**Effect of high versus low pCO2 at constant low pH on the Thalassiosira pseudonana proteome**

Thalassiosira pseudonana was grown in pH-stat cultures at low pH with either high or low pCO2. Holding pH constant lets this comparison show proteins that respond to CO2 availability, including components of the carbon concentrating mechanism that diatoms induce when CO2 is scarce.

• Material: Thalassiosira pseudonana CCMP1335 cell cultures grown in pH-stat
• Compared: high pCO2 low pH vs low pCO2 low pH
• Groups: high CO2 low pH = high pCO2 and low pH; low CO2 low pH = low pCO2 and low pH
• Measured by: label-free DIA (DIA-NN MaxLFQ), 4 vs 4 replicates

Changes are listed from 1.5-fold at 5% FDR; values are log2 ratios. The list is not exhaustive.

Of 7938 proteins compared, 23 were higher and 35 lower in “high CO2 low pH” than in “low CO2 low pH”.

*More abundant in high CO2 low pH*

| symbol | protein | log2 ratio | replicates agreeing |
| --- | --- | --- | --- |
| THAPS_6971 | Metallo-beta-lactamase domain-containing protein | +1.9 | 4/4 |
| AMT2 | Ammonium transporter | +1.9 | 4/4 |
| THAPSDRAFT_5647 | Uncharacterized protein | +1.7 | 4/4 |
| THAPSDRAFT_11101 | Uncharacterized protein | +1.7 | 4/4 |
| THAPSDRAFT_22291 | UVR domain-containing protein | +1.4 | 4/4 |
| THAPSDRAFT_31499 | protein-tyrosine-phosphatase | +1.3 | 4/4 |
| THAPSDRAFT_25159 | Uncharacterized protein | +1.0 | 4/4 |
| THAPSDRAFT_20847 | Uncharacterized protein | +0.9 | 4/4 |
| THAPSDRAFT_6517 | Oxidation resistance protein 1 | +0.9 | 4/4 |
| THAPSDRAFT_23954 | Uncharacterized protein | +0.8 | 4/4 |
| THAPSDRAFT_2063 | SET domain-containing protein | +0.8 | 4/4 |
| THAPSDRAFT_3748 | Uncharacterized protein | +0.8 | 4/4 |
| THAPSDRAFT_4095 | SET domain-containing protein | +0.8 | 4/4 |
| THAPSDRAFT_bd1757 | DUF305 domain-containing protein | +0.8 | 4/4 |
| THAPSDRAFT_4225 | Uncharacterized protein | +0.8 | 4/4 |
| THAPS_38136 | RRM domain-containing protein | +0.7 | 4/4 |
| THAPSDRAFT_9576 | Uncharacterized protein | +0.7 | 4/4 |
| THAPSDRAFT_261462 | Uncharacterized protein | +0.7 | 4/4 |
| THAPSDRAFT_3135 | Uncharacterized protein | +0.7 | 4/4 |
| THAPSDRAFT_4688 | DNA replication checkpoint mediator MRC1 domain-containing protein | +0.7 | 4/4 |
| THAPSDRAFT_11478 | Uncharacterized protein | +0.6 | 4/4 |
| THAPSDRAFT_4765 | RRM domain-containing protein | +0.6 | 4/4 |
| THAPSDRAFT_20983 | EF-hand domain-containing protein | +0.6 | 4/4 |

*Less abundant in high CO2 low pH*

| gene | protein | log2 ratio | replicates agreeing |
| --- | --- | --- | --- |
| THAPSDRAFT_bd938 | Solute-binding protein family 5 domain-containing protein | -5.3 | 4/4 |
| THAPSDRAFT_14555 | CobW C-terminal domain-containing protein | -4.1 | 4/4 |
| THAPSDRAFT_25840 | Uncharacterized protein | -3.3 | 4/4 |
| THAPSDRAFT_3054 | CobW C-terminal domain-containing protein | -2.9 | 3/3 |
| THAPSDRAFT_bd1766 | Limiting CO2-inducible protein B/C beta carbonyic anhydrase domain-containing protein | -2.6 | 4/4 |
| deltaCA | Delta carbonic anhydrase | -2.3 | 4/4 |
| HSF2 | HSF-type DNA-binding domain-containing protein | -2.2 | 4/4 |
| THAPSDRAFT_11897 | Uncharacterized protein | -2.1 | 2/2 |
| THAPSDRAFT_21059 | Diatom pyrenoid component 2 domain-containing protein | -1.7 | 4/4 |
| THAPSDRAFT_4820 | Uncharacterized protein | -1.6 | 4/4 |
| THAPSDRAFT_262849 | Chromate transporter | -1.5 | 4/4 |
| THAPSDRAFT_20827 | Membrane transporter protein | -1.4 | 4/4 |
| THAPSDRAFT_bd672 | Limiting CO2-inducible protein B/C beta carbonyic anhydrase domain-containing protein | -1.3 | 4/4 |
| THAPSDRAFT_4819 | Uncharacterized protein | -1.3 | 4/4 |
| THAPSDRAFT_3481 | Uncharacterized protein | -1.3 | 4/4 |
| THAPSDRAFT_269699 | Uncharacterized protein | -1.1 | 2/2 |
| THAPSDRAFT_24738 | Uncharacterized protein | -1.0 | 4/4 |
| THAPSDRAFT_22208 | Aminotransferase class V domain-containing protein | -0.9 | 4/4 |
| THAPSDRAFT_2287 | Zeta toxin domain-containing protein | -0.9 | 3/3 |
| THAPSDRAFT_4066 | Uncharacterized protein | -0.8 | 3/3 |
| THAPSDRAFT_14147 | Serine racemase | -0.8 | 4/4 |
| THAPSDRAFT_260953 | Ornithine cyclodeaminase | -0.8 | 4/4 |
| THAPS_23446 | HMG box domain-containing protein | -0.7 | 4/4 |
| THAPSDRAFT_bd1765 | Limiting CO2-inducible protein B/C beta carbonyic anhydrase domain-containing protein | -0.7 | 4/4 |
| GDCH | Glycine cleavage system H protein | -0.7 | 4/4 |
| THAPSDRAFT_24465 | Uncharacterized protein | -0.7 | 4/4 |
| THAPSDRAFT_21954 | ATP-grasp domain-containing protein | -0.7 | 4/4 |
| THAPSDRAFT_9268 | Uncharacterized protein | -0.6 | 4/4 |
| GFA_1 | Glutamine--fructose-6-phosphate aminotransferase [isomerizing] | -0.6 | 4/4 |
| THAPSDRAFT_7530 | Orc1-like AAA ATPase domain-containing protein | -0.6 | 4/4 |
| THAPSDRAFT_6511 | Fibronectin type-III domain-containing protein | -0.6 | 4/4 |
| Hlip2 | High light induced protein 2 | -0.6 | 4/4 |
| THAPSDRAFT_262433 | RNA binding protein of the pumilio family | -0.6 | 4/4 |
| THAPS_41425 | malate dehydrogenase | -0.6 | 4/4 |
| THAPSDRAFT_9145 | Uncharacterized protein | -0.6 | 4/4 |

Several LCIB/C-type beta carbonic anhydrases, a delta carbonic anhydrase and a diatom pyrenoid component 2 domain protein are lower at high CO2, consistent with down-regulation of the CCM when CO2 is plentiful. The largest decreases are in a family 5 solute-binding protein and CobW domain proteins, whereas the ammonium transporter AMT2 rises.